**Tmem192 – Transmembrane protein 192 in Mus musculus [Q9CXT7]**

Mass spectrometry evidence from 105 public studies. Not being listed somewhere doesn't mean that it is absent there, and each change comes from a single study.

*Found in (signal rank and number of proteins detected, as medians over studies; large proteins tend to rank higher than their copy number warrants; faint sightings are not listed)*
primary neurons; no. 970 of 9200 (1 study)
splenic red pulp macrophages; no. 1200 of 6400 (1 study)
peritoneal mast cells; no. 1800 of 4700 (1 study)
liver sinusoidal endothelial cells; no. 2300 of 6500 (1 study)
liver-recruited macrophages; no. 2100 of 4600 (1 study)
peritoneal macrophages; no. 2600 of 6800 (1 study)
gonadal white adipocytes; no. 2800 of 7600 (1 study)
forebrain excitatory neurons; no. 2300 of 4700 (1 study)
cultured microglia; no. 2900 of 7000 (1 study)
hepatoma cells; no. 3400 of 8600 (1 study)
BV-2 cells; no. 3300 of 8100 (1 study)
microglia; no. 2900 of 6100 (6 studies, 810 to 3400)
hypothalamus; no. 3200 of 7100 (2 studies, 2700 to 3800)
Neuro-2a cells; no. 3400 of 7200 (2 studies, 2200 to 4600)
alveolar macrophages; no. 2500 of 4000 (1 study)
peritoneal exudate cells; no. 2800 of 4700 (1 study)
visceral adipose tissue; no. 3200 of 6300 (2 studies, 2600 to 3800)
embryonic stem cells; no. 3200 of 5900 (6 studies, 2700 to 4500)
subcutaneous adipose tissue; no. 4000 of 8700 (1 study)
γδT17 cells; no. 3400 of 6100 (1 study)
kidney tubules; no. 3500 of 6100 (2 studies, 3300 to 3600)
kidney; no. 3500 of 6300 (8 studies, middle half 2500 to 4100)
hematopoietic progenitor cells; no. 3700 of 6600 (1 study)
marginal zone B cells; no. 3200 of 4900 (1 study)
splenic marginal zone B cells; no. 3200 of 4900 (1 study)
MIN6 cells; no. 4300 of 8300 (1 study)
dorsal root ganglion; no. 4400 of 8800 (2 studies)
liver; no. 3600 of 5700 (6 studies, 880 to 5000)
IMG microglial cells; no. 4200 of 7700 (2 studies, 3800 to 4500)
spinal cord macrophages; no. 4300 of 8400 (1 study)
CD4+ T cells; no. 4100 of 7400 (2 studies, 3800 to 4400)
pluripotent stem cells; no. 4000 of 7000 (1 study)
bone marrow-derived macrophages; no. 3800 of 6200 (7 studies, 2000 to 5100)
brown adipose tissue; no. 4000 of 7000 (2 studies, 3300 to 4700)
CD8+ T cells; no. 3900 of 6700 (6 studies, 3200 to 5000)
C2C12 cells; no. 4100 of 7200 (1 study)
pancreatic cancer cells; no. 4100 of 7100 (1 study)
retina; no. 3800 of 6100 (2 studies, 2800 to 4900)
spleen; no. 4500 of 8300 (3 studies, 2800 to 5600)
B16-F10 cells; no. 4300 of 7400 (1 study)
NSC-34 cells; no. 4100 of 6300 (1 study)
colon epithelium (Mus musculus with Citrobacter rodentium); no. 4200 of 6300 (1 study)
adipose tissue; no. 4300 of 6500 (1 study)
brain; no. 4800 of 7900 (4 studies, 3300 to 7300)
ML-1 cells; no. 4500 of 7000 (1 study)
embryonic fibroblasts; no. 4500 of 6900 (5 studies, 3700 to 5000)
mast cells; no. 4500 of 6600 (1 study)
kidney glomerulus; no. 5200 of 8800 (1 study)
T cells; no. 4800 of 7400 (1 study)
lymph node T cells; no. 4700 of 7000 (1 study)
cerebellum; no. 4800 of 7000 (2 studies)
intestinal epithelial cells; no. 5100 of 7300 (1 study)
colon; no. 5600 of 8800 (1 study)
activated B cells; no. 5400 of 7800 (2 studies, 4900 to 5900)
testis; no. 5800 of 8400 (1 study)
thalamus; no. 5900 of 8800 (1 study)

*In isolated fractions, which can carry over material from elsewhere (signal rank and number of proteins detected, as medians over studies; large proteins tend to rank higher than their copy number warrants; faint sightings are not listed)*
brain endothelial cells, extracellular vesicles; no. 1100 of 4900 (1 study)
bone marrow, membranes; no. 2500 of 8500 (1 study)

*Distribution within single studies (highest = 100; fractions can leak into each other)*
kidney 100, brain 70, liver 49

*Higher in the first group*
8-cell embryo vs 4-cell embryo — mouse oocytes and preimplantation embryos — quantified only in 8-cell (n=3)
anti-CD40 + IL-4 (40 h) vs naive — B cells purified from lymph nodes of adult C57BL/6 mice — 1.8× (n=3)
oxaliplatin (50 uM, 48 h) vs vehicle — cultured dorsal root ganglion explants of adult wild-type mice — 1.8× (n=4)
CYLD-deficient vs wild-type, day 3 of reprogramming — mouse embryonic fibroblasts and early iPSC colonies during reprogramming with Yamanaka factors — quantified only in KO day 3 (n=3)
2i + LIF medium vs serum + LIF medium — 46C mouse embryonic stem cells — 2.5× (n=2)
CDAHFD vs regular chow — liver of mice — 1.6× (n=6)
liver-specific Lonp1 knockout vs wild type — liver of mice — 2× (n=3)
Cln3Δex7/8 homozygous vs control, at 3 months of age — acutely isolated (CD11b MACS) microglia from mice — 2× (n=5)
zygotene vs leptotene spermatocytes — sorted male germ cells from mouse testis — 1.8× (n=3)
4 weeks vs 1 week of age — spleen of C57BL/6J mice — 1.7× (n=10)

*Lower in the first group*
CD3/CD28 stimulation for 48 h vs not stimulated, Foxk1 knockout — CD8+ T cells from wild-type mice — 3× (n=4)
day 3 vs day 0 of reprogramming, CYLD-deficient — mouse embryonic fibroblasts and early iPSC colonies during reprogramming with Yamanaka factors — 1.5× (n=3)
IFN-γ activation vs resting — phagosomes isolated from RAW264.7 mouse macrophages — 6.5× (n=3)
pathogenic Th2 (TSLP + anti-GITR) vs classical Th2 polarisation, in HDAC1 knockout cells — in vitro polarised CD4+ T cells from spleen and lymph nodes of mice — 1.4× (n=4)

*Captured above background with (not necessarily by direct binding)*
LysoTag lysosome IP vs mock IP, wild-type VPS35 — anti-HA pull-downs from immortalized mouse embryonic fibroblasts — 30× (n=6)
LysoTag lysosome IP vs mock IP, VPS35 D620N — anti-HA pull-downs from immortalized mouse embryonic fibroblasts — 27× (n=6)
LysoTag lysosome IP vs mock IP — anti-HA pull-downs from homozygous VPS35 D620N knock-in mouse embryonic fibroblasts — 24× (n=6)
TMEM192-3xHA anti-HA LysoIP vs untagged background, cells without human APOE — anti-HA lysosome immunoprecipitates from mouse Neuro-2a neuroblastoma cells — 14× (n=3)
TMEM192-3xHA anti-HA LysoIP vs untagged background, cells expressing human APOE3 — anti-HA lysosome immunoprecipitates from mouse Neuro-2a neuroblastoma cells — 15× (n=3)
TMEM192-3xHA anti-HA LysoIP vs untagged background, cells expressing human APOE4 — anti-HA lysosome immunoprecipitates from mouse Neuro-2a neuroblastoma cells — 10× (n=3)

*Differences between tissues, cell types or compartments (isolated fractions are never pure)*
kidney vs brain — Mus musculus — 2.1× higher (n=2)
sorted mast cells vs total peritoneal exudate cells — Mus musculus — 3.2× higher (n=6)

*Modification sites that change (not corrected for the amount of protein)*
S17 phosphorylation (Q9CXT7): dexamethasone vs untreated, both insulin-stimulated — mouse 3T3-L1 adipocytes differentiated in culture — 1.8× lower (n=4)
S33 phosphorylation (Q9CXT7): dexamethasone vs untreated, both insulin-stimulated — mouse 3T3-L1 adipocytes differentiated in culture — 2.7× lower (n=4)
T26 phosphorylation (Q9CXT7): dexamethasone vs untreated, both insulin-stimulated — mouse 3T3-L1 adipocytes differentiated in culture — 2.8× lower (n=4)
T266 phosphorylation (Q9CXT7): dexamethasone vs untreated, both unstimulated — mouse 3T3-L1 adipocytes differentiated in culture — 2.6× lower (n=4)